**HK1, Hexokinase 1, Chlorocebus sabaeus**

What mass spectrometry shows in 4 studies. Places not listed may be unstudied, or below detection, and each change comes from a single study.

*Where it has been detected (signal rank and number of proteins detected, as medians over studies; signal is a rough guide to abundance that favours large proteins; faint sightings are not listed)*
COS-7 cells	#850 of 7900 (1 study)
Vero E6 cells	#1500 of 5100 (2 studies, 1200 to 1900)
Vero E6 cells (Chlorocebus sabaeus with Severe acute respiratory syndrome coronavirus 2)	#1700 of 4400 (3 studies, 910 to 2700)